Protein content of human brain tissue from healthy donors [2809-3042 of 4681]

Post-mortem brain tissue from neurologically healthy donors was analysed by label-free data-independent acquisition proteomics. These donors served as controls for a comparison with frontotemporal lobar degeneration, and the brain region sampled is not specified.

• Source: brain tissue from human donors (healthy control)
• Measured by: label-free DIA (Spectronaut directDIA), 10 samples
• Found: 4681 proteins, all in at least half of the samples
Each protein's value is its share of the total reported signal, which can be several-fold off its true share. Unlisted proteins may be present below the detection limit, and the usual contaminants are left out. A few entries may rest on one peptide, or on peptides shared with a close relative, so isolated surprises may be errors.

symbol	protein id	protein	amount (ppm)	found in
PLEKHA6	Q9Y2H5	Pleckstrin homology domain-containing family A member 6	17	10/10
BAG2	O95816	BAG family molecular chaperone regulator 2	17	10/10
ABCB10	Q9NRK6	ATP-binding cassette sub-family B member 10, mitochondrial	17	10/10
MRPS9	P82933	Small ribosomal subunit protein uS9m	17	10/10
TTC1	Q99614	Tetratricopeptide repeat protein 1	17	10/10
MED24	O75448	Mediator of RNA polymerase II transcription subunit 24	17	10/10
PNN	Q9H307	Pinin	17	10/10
CDC42BPA	Q5VT25	Serine/threonine-protein kinase MRCK alpha	17	10/10
CDH9	Q9ULB4	Cadherin-9	17	10/10
ASPHD2	Q6ICH7	Aspartate beta-hydroxylase domain-containing protein 2	17	10/10
UBE2H	P62256	Ubiquitin-conjugating enzyme E2 H	17	10/10
DHX30	Q7L2E3	ATP-dependent RNA helicase DHX30	17	10/10
RPA2	P15927	Replication protein A 32 kDa subunit	17	10/10
SAV1	Q9H4B6	Protein salvador homolog 1	17	7/10
ALG11	Q2TAA5	GDP-Man:Man(3)GlcNAc(2)-PP-Dol alpha-1,2-mannosyltransferase	17	7/10
CAMKK1	Q8N5S9	Calcium/calmodulin-dependent protein kinase kinase 1	17	10/10
FHIP2A	Q5W0V3	FHF complex subunit HOOK interacting protein 2A	17	10/10
UBTD2	Q8WUN7	Ubiquitin domain-containing protein 2	17	10/10
INPP5K	Q9BT40	Inositol polyphosphate 5-phosphatase K	16	10/10
ODR4	Q5SWX8	Protein odr-4 homolog	16	9/10
PXK	Q7Z7A4	PX domain-containing protein kinase-like protein	16	10/10
PRP4K	Q13523	Serine/threonine-protein kinase PRP4 homolog	16	10/10
CMC2	Q9NRP2	COX assembly mitochondrial protein 2 homolog	16	9/10
ATP8A2	Q9NTI2	Phospholipid-transporting ATPase IB	16	10/10
MRPS17	Q9Y2R5	Small ribosomal subunit protein uS17m	16	10/10
STARD7	Q9NQZ5	StAR-related lipid transfer protein 7, mitochondrial	16	9/10
LPP	Q93052	Lipoma-preferred partner	16	10/10
FEN1	P39748	Flap endonuclease 1	16	10/10
GCAT	O75600	2-amino-3-ketobutyrate coenzyme A ligase, mitochondrial	16	10/10
PEX16	Q9Y5Y5	Peroxisomal membrane protein PEX16	16	10/10
TRIM3	O75382	Tripartite motif-containing protein 3	16	9/10
MEF2D	Q14814	Myocyte-specific enhancer factor 2D	16	8/10
SAMD14	Q8IZD0	Sterile alpha motif domain-containing protein 14	16	10/10
CCDC127	Q96BQ5	Coiled-coil domain-containing protein 127	16	10/10
GAN	Q9H2C0	Gigaxonin	16	10/10
ENTPD2	Q9Y5L3	Ectonucleoside triphosphate diphosphohydrolase 2	16	10/10
NOP56	O00567	Nucleolar protein 56	16	10/10
LCLAT1	Q6UWP7	Lysocardiolipin acyltransferase 1	16	10/10
MAP7D2	Q96T17	MAP7 domain-containing protein 2	16	10/10
CFAP20	Q9Y6A4	Cilia- and flagella-associated protein 20	16	10/10
NLRX1	Q86UT6	NLR family member X1	16	10/10
SUPT7L	O94864	STAGA complex 65 subunit gamma	16	9/10
PARP4	Q9UKK3	Protein mono-ADP-ribosyltransferase PARP4	16	6/10
CCAR1	Q8IX12	Cell division cycle and apoptosis regulator protein 1	16	10/10
CFAP97	Q9P2B7	Cilia- and flagella-associated protein 97	16	8/10
DNAH2	Q9P225	Dynein axonemal heavy chain 2	16	10/10
NIPAL3	Q6P499	NIPA-like protein 3	16	9/10
ANKRD26	Q9UPS8	Ankyrin repeat domain-containing protein 26	16	10/10
SLC39A11	Q8N1S5	Zinc transporter ZIP11	16	10/10
PCK2	Q16822	Phosphoenolpyruvate carboxykinase [GTP], mitochondrial	16	10/10
NT5M	Q9NPB1	5'(3')-deoxyribonucleotidase, mitochondrial	16	10/10
ADI1	Q9BV57	Acireductone dioxygenase	16	10/10
LEMD3	Q9Y2U8	Inner nuclear membrane protein Man1	16	8/10
RBM3	P98179	RNA-binding protein 3	16	10/10
DNAJC30	Q96LL9	DnaJ homolog subfamily C member 30, mitochondrial	16	10/10
U2SURP	O15042	U2 snRNP-associated SURP motif-containing protein	16	10/10
CAMK1G	Q96NX5	Calcium/calmodulin-dependent protein kinase type 1G	16	10/10
PMM1	Q92871	Phosphomannomutase 1	16	9/10
CDK16	Q00536	Cyclin-dependent kinase 16	16	10/10
PIK3C3	Q8NEB9	Phosphatidylinositol 3-kinase catalytic subunit type 3	16	10/10
ECHDC2	Q86YB7	Enoyl-CoA hydratase domain-containing protein 2, mitochondrial	16	10/10
SRGAP1	Q7Z6B7	SLIT-ROBO Rho GTPase-activating protein 1	16	10/10
FAAH	O00519	Fatty-acid amide hydrolase 1	16	10/10
AIF1L	Q9BQI0	Allograft inflammatory factor 1-like	16	10/10
KCNAB1	Q14722	Voltage-gated potassium channel subunit beta-1	16	9/10
FKBP10	Q96AY3	Peptidyl-prolyl cis-trans isomerase FKBP10	16	9/10
MROH1	Q8NDA8	Maestro heat-like repeat-containing protein family member 1	16	10/10
MYO18A	Q92614	Unconventional myosin-XVIIIa	16	10/10
ITGB4	P16144	Integrin beta-4	16	10/10
TAX1BP3	O14907	Tax1-binding protein 3	16	10/10
SLC25A26	Q70HW3	Mitochondrial S-adenosylmethionine carrier protein	16	10/10
LZTS3	O60299	Leucine zipper putative tumor suppressor 3	16	10/10
ATL3	Q6DD88	Atlastin-3	16	10/10
CSRP2	Q16527	Cysteine and glycine-rich protein 2	16	10/10
AUP1	Q9Y679	Lipid droplet-regulating VLDL assembly factor AUP1	16	10/10
ARMC9	Q7Z3E5	LisH domain-containing protein ARMC9	16	9/10
PPOX	P50336	Protoporphyrinogen oxidase	16	10/10
MYO5C	Q9NQX4	Unconventional myosin-Vc	16	9/10
CSNK1D	P48730	Casein kinase I isoform delta	16	10/10
SUPV3L1	Q8IYB8	ATP-dependent RNA helicase SUPV3L1, mitochondrial	16	10/10
SLC25A17	O43808	Peroxisomal membrane protein PMP34	16	10/10
NUDT8	Q8WV74	Mitochondrial coenzyme A diphosphatase NUDT8	16	9/10
MCUR1	Q96AQ8	Mitochondrial calcium uniporter regulator 1	16	10/10
POP1	Q99575	Ribonucleases P/MRP protein subunit POP1	16	9/10
XRCC1	P18887	DNA repair protein XRCC1	16	9/10
LRRTM4	Q86VH4	Leucine-rich repeat transmembrane neuronal protein 4	16	10/10
STX5	Q13190	Syntaxin-5	16	8/10
ACSS2	Q9NR19	Acetyl-coenzyme A synthetase, cytoplasmic	16	8/10
AKT3	Q9Y243	RAC-gamma serine/threonine-protein kinase	16	10/10
TLCD4	Q96MV1	TLC domain-containing protein 4	16	10/10
LRPAP1	P30533	Alpha-2-macroglobulin receptor-associated protein	16	10/10
LSM14A	Q8ND56	Protein LSM14 homolog A	16	10/10
EIF4E2	O60573	Eukaryotic translation initiation factor 4E type 2	16	10/10
FAM120C	Q9NX05	Constitutive coactivator of PPAR-gamma-like protein 2	16	10/10
EPM2AIP1	Q7L775	EPM2A-interacting protein 1	16	10/10
TMEM145	Q8NBT3	Transmembrane protein 145	16	10/10
NOVA1	P51513	RNA-binding protein Nova-1	16	10/10
PHKG1	Q16816	Phosphorylase b kinase gamma catalytic chain, skeletal muscle/heart isoform	16	10/10
WBP11	Q9Y2W2	WW domain-binding protein 11	16	10/10
CTPS1	P17812	CTP synthase 1	16	10/10
CBARP	Q8N350	Voltage-dependent calcium channel beta subunit-associated regulatory protein	16	9/10
GRK7	Q8WTQ7	Rhodopsin kinase GRK7	16	6/10
GATAD2B	Q8WXI9	Transcriptional repressor p66-beta	16	7/10
APOL2	Q9BQE5	Apolipoprotein L2	16	10/10
PHKB	Q93100	Phosphorylase b kinase regulatory subunit beta	16	10/10
TBCC	Q15814	Tubulin-specific chaperone C	16	10/10
TBCD	Q9BTW9	Tubulin-specific chaperone D	16	10/10
UBQLN2	Q9UHD9	Ubiquilin-2	16	10/10
TOR1AIP2	Q8NFQ8	Torsin-1A-interacting protein 2	16	10/10
RTRAF	Q9Y224	RNA transcription, translation and transport factor protein	16	10/10
DRG1	Q9Y295	Developmentally-regulated GTP-binding protein 1	16	10/10
FAM107A	O95990	Actin-associated protein FAM107A	16	8/10
PPP2R2B	Q00005	Serine/threonine-protein phosphatase 2A 55 kDa regulatory subunit B beta isoform	15	9/10
SLC25A51	Q9H1U9	Mitochondrial nicotinamide adenine dinucleotide transporter SLC25A51	15	10/10
PECR	Q9BY49	Peroxisomal trans-2-enoyl-CoA reductase	15	9/10
SRR	Q9GZT4	Serine racemase	15	10/10
CHCHD4	Q8N4Q1	Mitochondrial intermembrane space import and assembly protein 40	15	10/10
COMMD5	Q9GZQ3	COMM domain-containing protein 5	15	10/10
RBM25	P49756	RNA-binding protein 25	15	10/10
NUP98	P52948	Nuclear pore complex protein Nup98-Nup96	15	10/10
OSBPL9	Q96SU4	Oxysterol-binding protein-related protein 9	15	10/10
PDCL3	Q9H2J4	Phosducin-like protein 3	15	10/10
BCAS3	Q9H6U6	BCAS3 microtubule associated cell migration factor	15	10/10
IRAG1	Q9Y6F6	Inositol 1,4,5-triphosphate receptor associated 1	15	10/10
SNX11	Q9Y5W9	Sorting nexin-11	15	9/10
TMOD1	P28289	Tropomodulin-1	15	10/10
CCDC88A	Q3V6T2	Girdin	15	10/10
RTL8C	A6ZKI3	Retrotransposon Gag-like protein 8C	15	10/10
GFOD1	Q9NXC2	Glucose-fructose oxidoreductase domain-containing protein 1	15	9/10
RIC8B	Q9NVN3	Chaperone Ric-8B	15	10/10
ASMTL	O95671	Probable bifunctional dTTP/UTP pyrophosphatase/methyltransferase protein	15	10/10
SLC7A4	O43246	Cationic amino acid transporter 4	15	10/10
ELP5	Q8TE02	Elongator complex protein 5	15	9/10
EPM2A	O95278	Laforin	15	10/10
PAAT	Q9H8K7	ATPase PAAT	15	6/10
GLYR1	Q49A26	Cytokine-like nuclear factor N-PAC	15	10/10
CYGB	Q8WWM9	Cytoglobin	15	10/10
MBIP	Q9NS73	MAP3K12-binding inhibitory protein 1	15	9/10
LACTB	P83111	Serine beta-lactamase-like protein LACTB, mitochondrial	15	10/10
NRIP3	Q9NQ35	Nuclear receptor-interacting protein 3	15	10/10
RNF126	Q9BV68	E3 ubiquitin-protein ligase RNF126	15	7/10
NPEPL1	Q8NDH3	Probable aminopeptidase NPEPL1	15	10/10
RELA	Q04206	Transcription factor p65	15	10/10
BACE1	P56817	Beta-secretase 1	15	10/10
CACNA1A	O00555	Voltage-dependent P/Q-type calcium channel subunit alpha-1A	15	10/10
KCNA3	P22001	Potassium voltage-gated channel subfamily A member 3	15	10/10
RPL3	P39023	Large ribosomal subunit protein uL3	15	10/10
GNB3	P16520	Guanine nucleotide-binding protein G(I)/G(S)/G(T) subunit beta-3	15	10/10
SPAST	Q9UBP0	Spastin	15	10/10
ASIC1	P78348	Acid-sensing ion channel 1	15	10/10
LSM12	Q3MHD2	Protein LSM12	15	10/10
NEK9	Q8TD19	Serine/threonine-protein kinase Nek9	15	10/10
COMTD1	Q86VU5	Catechol O-methyltransferase domain-containing protein 1	15	10/10
RAB33A	Q14088	Ras-related protein Rab-33A	15	10/10
ELFN2	Q5R3F8	Protein phosphatase 1 regulatory subunit 29	15	10/10
UNC5C	O95185	Netrin receptor UNC5C	15	9/10
TIAL1	Q01085	Nucleolysin TIAR	15	10/10
SFXN4	Q6P4A7	Sideroflexin-4	15	10/10
GAR1	Q9NY12	H/ACA ribonucleoprotein complex subunit 1	15	10/10
TXLNA	P40222	Alpha-taxilin	15	10/10
TRAPPC10	P48553	Trafficking protein particle complex subunit 10	15	10/10
CEP170	Q5SW79	Centrosomal protein of 170 kDa	15	10/10
ATG16L1	Q676U5	Autophagy-related protein 16-1	15	9/10
CD58	P19256	Lymphocyte function-associated antigen 3	15	5/10
PREB	Q9HCU5	Guanine nucleotide-exchange factor SEC12	15	10/10
RAB34	Q9BZG1	Ras-related protein Rab-34	15	10/10
TTC9B	Q8N6N2	Tetratricopeptide repeat protein 9B	15	10/10
TRIR	Q9BQ61	Telomerase RNA component interacting RNase	15	10/10
WDR11	Q9BZH6	WD repeat-containing protein 11	15	10/10
CDC42EP1	Q00587	Cdc42 effector protein 1	15	10/10
MPG	P29372	DNA-3-methyladenine glycosylase	15	10/10
RETSAT	Q6NUM9	All-trans-retinol 13,14-reductase	15	10/10
AMPD3	Q01432	AMP deaminase 3	15	10/10
WDR45B	Q5MNZ6	WD repeat domain phosphoinositide-interacting protein 3	15	10/10
MUL1	Q969V5	Mitochondrial ubiquitin ligase activator of NFKB 1	15	8/10
MRPL55	Q7Z7F7	Large ribosomal subunit protein mL55	15	10/10
STK11	Q15831	Serine/threonine-protein kinase STK11	15	8/10
SEC13	P55735	Protein SEC13 homolog	15	10/10
NME2P1	O60361	Putative nucleoside diphosphate kinase	15	10/10
MRPS25	P82663	Small ribosomal subunit protein mS25	15	9/10
SLC4A8	Q2Y0W8	Electroneutral sodium bicarbonate exchanger 1	15	10/10
CYP4X1	Q8N118	Cytochrome P450 4X1	15	10/10
ALS2	Q96Q42	Alsin	15	10/10
ELOVL5	Q9NYP7	Very long chain fatty acid elongase 5	15	9/10
MAPDA	Q6DHV7	N6-Methyl-AMP deaminase	15	8/10
MRPL53	Q96EL3	Large ribosomal subunit protein mL53	15	10/10
ANKRD13D	Q6ZTN6	Ankyrin repeat domain-containing protein 13D	15	10/10
TGFBRAP1	Q8WUH2	Transforming growth factor-beta receptor-associated protein 1	15	9/10
CTTNBP2NL	Q9P2B4	CTTNBP2 N-terminal-like protein	15	10/10
ITGB7	P26010	Integrin beta-7	15	9/10
BTF3L4	Q96K17	Transcription factor BTF3 homolog 4	15	10/10
NAA30	Q147X3	N-alpha-acetyltransferase 30	15	10/10
STX2	P32856	Syntaxin-2	15	10/10
RCC1	P18754	Regulator of chromosome condensation	15	10/10
IL18	Q14116	Interleukin-18	15	8/10
MRPL14	Q6P1L8	Large ribosomal subunit protein uL14m	15	10/10
OSBPL5	Q9H0X9	Oxysterol-binding protein-related protein 5	14	10/10
ALG5	Q9Y673	Dolichyl-phosphate beta-glucosyltransferase	14	9/10
AMIGO1	Q86WK6	Amphoterin-induced protein 1	14	10/10
FGD4	Q96M96	FYVE, RhoGEF and PH domain-containing protein 4	14	10/10
GATB	O75879	Glutamyl-tRNA(Gln) amidotransferase subunit B, mitochondrial	14	8/10
ICE1	Q9Y2F5	Little elongation complex subunit 1	14	8/10
SNF8	Q96H20	Vacuolar-sorting protein SNF8	14	10/10
CCDC90B	Q9GZT6	Coiled-coil domain-containing protein 90B, mitochondrial	14	6/10
GDPGP1	Q6ZNW5	GDP-D-glucose phosphorylase 1	14	10/10
ZDHHC5	Q9C0B5	Palmitoyltransferase ZDHHC5	14	10/10
HLCS	P50747	Biotin--protein ligase	14	10/10
GPATCH8	Q9UKJ3	G patch domain-containing protein 8	14	6/10
ENTPD1	P49961	Ectonucleoside triphosphate diphosphohydrolase 1	14	10/10
TRIQK	Q629K1	Triple QxxK/R motif-containing protein	14	8/10
GRID1	Q9ULK0	Glutamate receptor ionotropic, delta-1	14	10/10
HECTD3	Q5T447	E3 ubiquitin-protein ligase HECTD3	14	10/10
PANK2	Q9BZ23	Pantothenate kinase 2, mitochondrial	14	10/10
ARAF	P10398	Serine/threonine-protein kinase A-Raf	14	9/10
SUN1	O94901	SUN domain-containing protein 1	14	10/10
LRFN3	Q9BTN0	Leucine-rich repeat and fibronectin type-III domain-containing protein 3	14	10/10
MAGEB16/MAGEB17/MAGEB18	A2A368	Melanoma-associated antigen B16	14	7/10
DHODH	Q02127	Dihydroorotate dehydrogenase (quinone), mitochondrial	14	10/10
IFI27L2	Q9H2X8	Interferon alpha-inducible protein 27-like protein 2	14	8/10
TSPAN33	Q86UF1	Tetraspanin-33	14	10/10
LSM14B	Q9BX40	Protein LSM14 homolog B	14	9/10
GRM5	P41594	Metabotropic glutamate receptor 5	14	10/10
TMEM126B	Q8IUX1	Complex I assembly factor TMEM126B, mitochondrial	14	10/10
LAGE3	Q14657	EKC/KEOPS complex subunit LAGE3	14	10/10
UBE2F	Q969M7	NEDD8-conjugating enzyme UBE2F	14	10/10
PPP1R18	Q6NYC8	Phostensin	14	7/10
SH2D5	Q6ZV89	SH2 domain-containing protein 5	14	10/10
KCNN3	Q9UGI6	Small conductance calcium-activated potassium channel protein 3	14	10/10
NLRP10	Q86W26	NACHT, LRR and PYD domains-containing protein 10	14	10/10
PHKA1	P46020	Phosphorylase b kinase regulatory subunit alpha, skeletal muscle isoform	14	10/10
RPL5	P46777	Large ribosomal subunit protein uL18	14	10/10
SLC27A1	Q6PCB7	Long-chain fatty acid transport protein 1	14	10/10
GNG5	P63218	Guanine nucleotide-binding protein G(I)/G(S)/G(O) subunit gamma-5	14	10/10
INTS2	Q9H0H0	Integrator complex subunit 2	14	5/10